# Pentonic acid

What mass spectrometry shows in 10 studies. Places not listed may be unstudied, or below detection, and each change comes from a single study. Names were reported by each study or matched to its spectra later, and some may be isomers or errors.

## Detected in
embryo (Hordeum vulgare) | 2 studies
liver (Homo sapiens) | 1 study
shoot (Hordeum vulgare) | 1 study
seed (Lens culinaris) | 1 study
cecal contents (Mus musculus with Bacteroides thetaiotaomicron with Clostridium sporogenes with Escherichia coli) | 1 study
cecal contents (Mus musculus with Bacteroides thetaiotaomicron with Clostridium sporogenes with Escherichia coli with Clostridioides difficile) | 1 study
heart (Mus musculus) | 1 study
duodenum (Rattus norvegicus) | 1 study
ileum (Rattus norvegicus) | 1 study

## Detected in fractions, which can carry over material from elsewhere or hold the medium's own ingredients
HL-1 cells, culture medium (Mus musculus) | 1 study

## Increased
nitrogen deficiency vs nitrogen sufficient, both well watered [shoots of Arabidopsis thaliana accession Col-0]: 1.6x (n=6)
nitrogen deficiency vs nitrogen sufficient, both well watered [shoots of Arabidopsis thaliana accession Bur-0]: 2.1x (n=7)
combined drought and nitrogen deficiency vs well watered nitrogen sufficient [shoots of Arabidopsis thaliana accession Bur-0]: 1.7x (n=7)
nitrogen deficiency vs nitrogen sufficient, both well watered [shoots of Arabidopsis thaliana accession Cvi-0]: 1.9x (n=7)

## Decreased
wild-type C. difficile R20291 infection vs uninfected [cecal contents of gnotobiotic Swiss Webster mice colonized with B. thetaiotaomicron, C. sporogenes and E. coli]: 2.3x (n=4)
wild-type vs toxin-deficient C. difficile R20291 infection [cecal contents of gnotobiotic Swiss Webster mice colonized with B. thetaiotaomicron, C. sporogenes and E. coli]: 2.4x (n=5)